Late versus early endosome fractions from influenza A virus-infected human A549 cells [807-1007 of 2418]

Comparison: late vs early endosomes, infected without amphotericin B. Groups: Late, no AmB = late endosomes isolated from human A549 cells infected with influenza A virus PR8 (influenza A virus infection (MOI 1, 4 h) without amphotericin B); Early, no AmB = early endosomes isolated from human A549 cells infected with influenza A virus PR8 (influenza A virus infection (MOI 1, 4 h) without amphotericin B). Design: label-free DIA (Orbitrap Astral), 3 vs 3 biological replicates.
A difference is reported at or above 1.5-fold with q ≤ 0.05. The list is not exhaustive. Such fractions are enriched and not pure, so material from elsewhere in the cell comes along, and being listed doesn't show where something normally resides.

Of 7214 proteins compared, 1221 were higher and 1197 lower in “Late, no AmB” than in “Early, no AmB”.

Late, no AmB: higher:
  S100A14, Protein S100-A14	2.8×, 3/3 agree
  SLC46A1, Proton-coupled folate transporter	2.8×, 3/3 agree
  VTI1B, Vesicle transport through interaction with t-SNAREs homolog 1B	2.8×, 3/3 agree
  GSS, Glutathione synthetase	2.8×, 3/3 agree
  WDR45, WD repeat domain phosphoinositide-interacting protein 4	2.7×, 3/3 agree
  MTHFSD, Methenyltetrahydrofolate synthetase domain containing	2.7×, 3/3 agree
  SYTL1, Synaptotagmin-like protein 1	2.7×, 3/3 agree
  ORC1, Origin recognition complex subunit 1	2.7×, 3/3 agree
  MTOR, Serine/threonine-protein kinase mTOR	2.7×, 3/3 agree
  ARL6, ADP-ribosylation factor-like protein 6	2.7×, 3/3 agree
  TMEM70, Transmembrane protein 70, mitochondrial	2.7×, 3/3 agree
  F2R, Proteinase-activated receptor 1	2.7×, 3/3 agree
  LMNA, Prelamin-A/C	2.7×, 3/3 agree
  PI4K2B, Phosphatidylinositol 4-kinase type 2-beta	2.7×, 3/3 agree
  BAD, Bcl2-associated agonist of cell death	2.7×, 3/3 agree
  DEPDC5, GATOR1 complex protein DEPDC5	2.7×, 3/3 agree
  ALDH7A1, Alpha-aminoadipic semialdehyde dehydrogenase	2.7×, 3/3 agree
  ATG101, Autophagy-related protein 101	2.7×, 3/3 agree
  DTD1, D-aminoacyl-tRNA deacylase 1	2.7×, 3/3 agree
  MLPH, Melanophilin	2.7×, 3/3 agree
  ACAD10, Acyl-CoA dehydrogenase family member 10	2.7×, 3/3 agree
  SLC25A24, Mitochondrial adenyl nucleotide antiporter SLC25A24	2.7×, 3/3 agree
  VAMP7, Vesicle-associated membrane protein 7	2.7×, 3/3 agree
  IgH, Ig heavy chain variable region	2.7×, 3/3 agree
  FAP, Prolyl endopeptidase FAP	2.7×, 3/3 agree
  PTGR2, Prostaglandin reductase 2	2.7×, 3/3 agree
  PEPD, Xaa-Pro dipeptidase	2.7×, 3/3 agree
  RAB7A, Ras-related protein Rab-7a	2.7×, 3/3 agree
  ATP6V0A2, V-type proton ATPase 116 kDa subunit a 2	2.7×, 3/3 agree
  LUM, Lumican	2.7×, 3/3 agree
  HIBADH, 3-hydroxyisobutyrate dehydrogenase, mitochondrial	2.7×, 3/3 agree
  ABHD17B, Alpha/beta hydrolase domain-containing protein 17B	2.7×, 3/3 agree
  PSMA5, Proteasome subunit alpha type-5	2.7×, 3/3 agree
  TOM1, Target of Myb1 membrane trafficking protein	2.7×, 3/3 agree
  PPCDC, Phosphopantothenoylcysteine decarboxylase	2.6×, 3/3 agree
  TMEM87B, Transmembrane protein 87B	2.6×, 3/3 agree
  SELENOI, Ethanolaminephosphotransferase 1	2.6×, 3/3 agree
  ELP5, Elongator complex protein 5	2.6×, 3/3 agree
  H2BC12L, Histone H2B type F-S	2.6×, 3/3 agree
  MACROH2A1, Core histone macro-H2A.1	2.6×, 3/3 agree
  MYH2, Myosin-2	2.6×, 3/3 agree
  SQSTM1, Sequestosome-1	2.6×, 3/3 agree
  FAHD1, Oxaloacetate tautomerase FAHD1, mitochondrial	2.6×, 3/3 agree
  PAAF1, Proteasomal ATPase-associated factor 1	2.6×, 3/3 agree
  OSGEP, tRNA N6-adenosine threonylcarbamoyltransferase	2.6×, 3/3 agree
  VPS41, Vacuolar protein sorting-associated protein 41 homolog	2.6×, 3/3 agree
  PSMB1, Proteasome subunit beta type-1	2.6×, 3/3 agree
  PCBD1, Pterin-4-alpha-carbinolamine dehydratase	2.6×, 3/3 agree
  SLC25A4, ADP/ATP translocase 1	2.6×, 3/3 agree
  ENPP4, Bis(5'-adenosyl)-triphosphatase ENPP4	2.6×, 3/3 agree
  PSMA3, Proteasome subunit alpha type-3	2.6×, 3/3 agree
  MIPEP, Mitochondrial intermediate peptidase	2.6×, 3/3 agree
  KPTN, KICSTOR complex protein kaptin	2.6×, 3/3 agree
  FAM174B, Membrane protein FAM174B	2.6×, 2/2 agree
  ARID1B, AT-rich interactive domain-containing protein 1B	2.6×, 3/3 agree
  DCXR, L-xylulose reductase	2.6×, 3/3 agree
  PLD1, Phospholipase D1	2.6×, 3/3 agree
  PSMB2, Proteasome subunit beta type-2	2.6×, 3/3 agree
  CA1, Carbonic anhydrase 1	2.6×, 3/3 agree
  TRIM29, Tripartite motif-containing protein 29	2.5×, 3/3 agree
  BLMH, Bleomycin hydrolase	2.5×, 3/3 agree
  GATM, Glycine amidinotransferase, mitochondrial	2.5×, 2/2 agree
  GABARAPL2, Gamma-aminobutyric acid receptor-associated protein-like 2	2.5×, 3/3 agree
  DNPH1, 5-hydroxymethyl-dUMP N-hydrolase	2.5×, 3/3 agree
  NSMAF, Protein FAN	2.5×, 3/3 agree
  VDAC3, Non-selective voltage-gated ion channel VDAC3	2.5×, 3/3 agree
  ZMPSTE24, CAAX prenyl protease 1 homolog	2.5×, 3/3 agree
  YOD1, Ubiquitin thioesterase OTU1	2.5×, 3/3 agree
  DKFZp781E0833, Uncharacterized protein DKFZp781E0833	2.5×, 3/3 agree
  CHD2, Chromodomain-helicase-DNA-binding protein 2	2.5×, 2/2 agree
  BCORL1, BCL-6 corepressor-like protein 1	2.5×, 3/3 agree
  BCAT1, Branched-chain-amino-acid aminotransferase, cytosolic	2.5×, 3/3 agree
  SLC25A36, Solute carrier family 25 member 36	2.5×, 3/3 agree
  PRR4, Proline-rich protein 4	2.5×, 3/3 agree
  LHPP, Phospholysine phosphohistidine inorganic pyrophosphate phosphatase	2.5×, 3/3 agree
  KLHL12, Kelch-like protein 12	2.5×, 3/3 agree
  TEP1, Telomerase protein component 1	2.5×, 3/3 agree
  KLHL2, Kelch-like protein 2	2.5×, 3/3 agree
  RAB27A, Ras-related protein Rab-27A	2.5×, 3/3 agree
  SERPINB13, Serpin B13	2.5×, 3/3 agree
  MACROH2A2, Core histone macro-H2A.2	2.5×, 3/3 agree
  NT5C3A, Cytosolic 5'-nucleotidase 3A	2.5×, 3/3 agree
  GDA, Guanine deaminase	2.5×, 3/3 agree
  TMEM50A, Transmembrane protein 50A	2.4×, 3/3 agree
  MTFP1, Mitochondrial fission process protein 1	2.4×, 3/3 agree
  SULT2B1, Sulfotransferase 2B1	2.4×, 3/3 agree
  IMPA2, Inositol monophosphatase 2	2.4×, 3/3 agree
  PSAPL1, Proactivator polypeptide-like 1	2.4×, 3/3 agree
  IDI1, Isopentenyl-diphosphate Delta-isomerase 1	2.4×, 3/3 agree
  MLST8, Target of rapamycin complex subunit LST8	2.4×, 3/3 agree
  MYH6, Myosin-6	2.4×, 3/3 agree
  DMXL2, DmX-like protein 2	2.4×, 3/3 agree
  BST1, ADP-ribosyl cyclase/cyclic ADP-ribose hydrolase 2	2.4×, 3/3 agree
  GATAD2A, Transcriptional repressor p66-alpha	2.4×, 3/3 agree
  SLC38A2, Sodium-coupled neutral amino acid symporter 2	2.4×, 3/3 agree
  PPM1A, Protein phosphatase 1A	2.4×, 3/3 agree
  RNF114, E3 ubiquitin-protein ligase RNF114	2.4×, 3/3 agree
  AOC3, Amine oxidase [copper-containing] 3	2.4×, 3/3 agree
  MDC1, Mediator of DNA damage checkpoint protein 1	2.4×, 3/3 agree
  MITD1, MIT domain-containing protein 1	2.4×, 3/3 agree
  RYR1, Ryanodine receptor 1	2.4×, 3/3 agree

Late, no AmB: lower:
  GNPAT, Dihydroxyacetone phosphate acyltransferase	2.2×, 3/3 agree
  MICALL2, MICAL-like protein 2	2.2×, 3/3 agree
  KIAA2013, Uncharacterized protein KIAA2013	2.2×, 3/3 agree
  COG8, Conserved oligomeric Golgi complex subunit 8	2.2×, 3/3 agree
  FLNA, Filamin-A	2.2×, 3/3 agree
  TMEM165, Putative divalent cation/proton antiporter TMEM165	2.2×, 3/3 agree
  TNK2, Activated CDC42 kinase 1	2.2×, 3/3 agree
  PXMP3, Peroxisome biogenesis factor 2	2.2×, 3/3 agree
  SRSF6, Serine/arginine-rich splicing factor 6	2.2×, 3/3 agree
  COL4A2, Collagen alpha-2(IV) chain	2.2×, 3/3 agree
  DECR2, Peroxisomal 2,4-dienoyl-CoA reductase [(3E)-enoyl-CoA-producing]	2.2×, 3/3 agree
  PLEKHG2, Pleckstrin homology domain-containing family G member 2	2.2×, 3/3 agree
  TMOD3, Tropomodulin-3	2.2×, 3/3 agree
  EPS15L1, Epidermal growth factor receptor substrate 15-like 1	2.2×, 3/3 agree
  APBB2, Amyloid beta precursor protein binding family B member 2	2.2×, 3/3 agree
  ITSN1, Intersectin-1	2.2×, 3/3 agree
  RBIS, Ribosomal biogenesis factor	2.2×, 3/3 agree
  YIPF3, Protein YIPF3	2.2×, 3/3 agree
  WDFY1, WD repeat and FYVE domain-containing protein 1	2.2×, 3/3 agree
  RPL18A, Large ribosomal subunit protein eL20	2.2×, 3/3 agree
  AP2A1, AP-2 complex subunit alpha-1	2.2×, 3/3 agree
  CEMIP, Cell migration-inducing and hyaluronan-binding protein	2.2×, 3/3 agree
  PLEC, Plectin	2.2×, 3/3 agree
  YIF1A, Protein YIF1A	2.2×, 3/3 agree
  TOE1, Target of EGR1 protein 1	2.2×, 3/3 agree
  SRGN, Serglycin	2.2×, 3/3 agree
  PPFIBP1, Liprin-beta-1	2.2×, 3/3 agree
  IQSEC2, IQ motif and SEC7 domain-containing protein 2	2.2×, 3/3 agree
  SLIT3, Slit homolog 3 protein	2.2×, 3/3 agree
  TFRC, Transferrin receptor protein 1	2.2×, 3/3 agree
  DOCK7, Dedicator of cytokinesis protein 7	2.2×, 3/3 agree
  BUD23, 18S rRNA (guanine-N(7))-methyltransferase	2.2×, 3/3 agree
  HFE, Hereditary hemochromatosis protein	2.2×, 3/3 agree
  NAA60, N-alpha-acetyltransferase 60	2.2×, 3/3 agree
  TIMM13, Mitochondrial import inner membrane translocase subunit Tim13	2.2×, 3/3 agree
  ENTPD4, Ectonucleoside triphosphate diphosphohydrolase 4	2.2×, 3/3 agree
  KIRREL1, Kin of IRRE-like protein 1	2.2×, 3/3 agree
  C1GALT1C1, C1GALT1-specific chaperone 1	2.2×, 3/3 agree
  LOXL2, Lysyl oxidase homolog 2	2.2×, 3/3 agree
  CLTA, Clathrin light chain A	2.2×, 3/3 agree
  PRPF3, U4/U6 small nuclear ribonucleoprotein Prp3	2.2×, 3/3 agree
  FAT4, Protocadherin Fat 4	2.2×, 3/3 agree
  CALU, Calumenin	2.2×, 3/3 agree
  TRIP11, Thyroid receptor-interacting protein 11	2.2×, 3/3 agree
  PEX6, Peroxisomal ATPase PEX6	2.1×, 3/3 agree
  AP2A2, AP-2 complex subunit alpha-2	2.1×, 3/3 agree
  RBM39, RNA-binding protein 39	2.1×, 3/3 agree
  USP6NL, USP6 N-terminal-like protein	2.1×, 3/3 agree
  HEXIM1, Protein HEXIM1	2.1×, 3/3 agree
  LEO1, RNA polymerase-associated protein LEO1	2.1×, 3/3 agree
  SPINT2, Kunitz-type protease inhibitor 2	2.1×, 3/3 agree
  PSD3, PH and SEC7 domain-containing protein 3	2.1×, 3/3 agree
  NOL12, Nucleolar protein 12	2.1×, 3/3 agree
  METTL1, tRNA (guanine-N(7)-)-methyltransferase	2.1×, 3/3 agree
  FRG1, Protein FRG1	2.1×, 3/3 agree
  AGFG1, Arf-GAP domain and FG repeat-containing protein 1	2.1×, 3/3 agree
  FAM107B, Protein FAM107B	2.1×, 3/3 agree
  PDGFRL, Platelet-derived growth factor receptor-like protein	2.1×, 3/3 agree
  STX5, Syntaxin-5	2.1×, 3/3 agree
  SNX12, Sorting nexin-12	2.1×, 3/3 agree
  CCM2, Cerebral cavernous malformations 2 protein	2.1×, 3/3 agree
  DIP2C, Disco-interacting protein 2 homolog C	2.1×, 3/3 agree
  OSBPL5, Oxysterol-binding protein-related protein 5	2.1×, 3/3 agree
  SORBS1, Sorbin and SH3 domain-containing protein 1	2.1×, 3/3 agree
  TNFAIP1, BTB/POZ domain-containing adapter for CUL3-mediated RhoA degradation protein 2	2.1×, 3/3 agree
  GTF2E2, Transcription initiation factor IIE subunit beta	2.1×, 3/3 agree
  RPL31, Large ribosomal subunit protein eL31	2.1×, 3/3 agree
  MARK3, MAP/microtubule affinity-regulating kinase 3	2.1×, 3/3 agree
  REPS1, RalBP1-associated Eps domain-containing protein 1	2.1×, 3/3 agree
  RPP38, Ribonuclease P protein subunit p38	2.1×, 3/3 agree
  MGAT5B, Alpha-1,6-mannosylglycoprotein 6-beta-N-acetylglucosaminyltransferase B	2.1×, 3/3 agree
  PKP3, Plakophilin-3	2.1×, 3/3 agree
  TMEM237, Transmembrane protein 237	2.1×, 3/3 agree
  PKP4, Plakophilin-4	2.1×, 3/3 agree
  ALKBH5, RNA demethylase ALKBH5	2.1×, 3/3 agree
  LRCH1, Leucine-rich repeat and calponin homology domain-containing protein 1	2.1×, 3/3 agree
  PARD6B, Partitioning defective 6 homolog beta	2.1×, 3/3 agree
  KIF14, Kinesin-like protein KIF14	2.1×, 3/3 agree
  STAU2, Double-stranded RNA-binding protein Staufen homolog 2	2.1×, 3/3 agree
  LSR, Lipolysis-stimulated lipoprotein receptor	2.1×, 3/3 agree
  TDRKH, Tudor and KH domain-containing protein	2.1×, 3/3 agree
  LASP1, LIM and SH3 domain protein 1	2.1×, 3/3 agree
  INAVA, Innate immunity activator protein	2.1×, 3/3 agree
  RASSF7, Ras association domain-containing protein 7	2.1×, 3/3 agree
  PPP1R16B, Protein phosphatase 1 regulatory inhibitor subunit 16B	2.1×, 3/3 agree
  MYO10, Unconventional myosin-X	2.1×, 3/3 agree
  CNOT2, CCR4-NOT transcription complex subunit 2	2.1×, 3/3 agree
  RPP30, Ribonuclease P protein subunit p30	2.1×, 3/3 agree
  VLDLR, Very low-density lipoprotein receptor	2.1×, 3/3 agree
  VPS26B, Vacuolar protein sorting-associated protein 26B	2.1×, 3/3 agree
  IWS1, Protein IWS1 homolog	2.1×, 3/3 agree
  AGRN, Agrin	2.1×, 3/3 agree
  YTHDF2, YTH domain-containing family protein 2	2.1×, 3/3 agree
  AFAP1L2, Actin filament-associated protein 1-like 2	2.1×, 3/3 agree
  MICU2, Calcium uptake protein 2, mitochondrial	2.1×, 3/3 agree
  HNRNPUL1, Heterogeneous nuclear ribonucleoprotein U-like protein 1	2.1×, 3/3 agree
  MACF1, Microtubule-actin cross-linking factor 1, isoforms 1/2/3/4/5	2.1×, 3/3 agree
  MTARC2, Mitochondrial amidoxime reducing component 2	2.1×, 3/3 agree
  DDX10, Probable ATP-dependent RNA helicase DDX10	2.1×, 3/3 agree
  FLNB, Filamin-B	2.1×, 3/3 agree